Title: pyc – pyruvate carboxylase, Rhodobacter capsulatus [[gene=pyc]]

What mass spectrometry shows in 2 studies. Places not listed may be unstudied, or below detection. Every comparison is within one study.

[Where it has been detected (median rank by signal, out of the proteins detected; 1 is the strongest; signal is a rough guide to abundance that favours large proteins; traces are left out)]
  cultured cells | rank 420 of 1300 (2 studies, 360 to 480)

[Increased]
  Rhodobacter capsulatus cells grown phototrophically in RCV minimal medium with serine; nifA1 nifA2 double deletion vs wild type, no molybdate: 1.7× (n=3)
  Rhodobacter capsulatus cells grown phototrophically in RCV minimal medium with serine; nifA1 nifA2 double deletion vs wild type, with 10 µM molybdate: 2× (n=3)